== HPRT (Hypoxanthine phosphoribosyltransferase), Oryctolagus cuniculus ==

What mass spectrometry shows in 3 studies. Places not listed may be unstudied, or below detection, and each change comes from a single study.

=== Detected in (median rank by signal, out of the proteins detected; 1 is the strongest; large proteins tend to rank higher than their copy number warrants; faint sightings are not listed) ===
* seminal plasma | rank 130 of 460 (1 study)
* heart left ventricle | rank 750 of 4300 (1 study)

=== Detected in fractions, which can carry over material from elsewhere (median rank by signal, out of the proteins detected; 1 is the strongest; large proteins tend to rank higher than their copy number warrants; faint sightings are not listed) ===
* brain, extracellular vesicles | rank 220 of 1600 (1 study)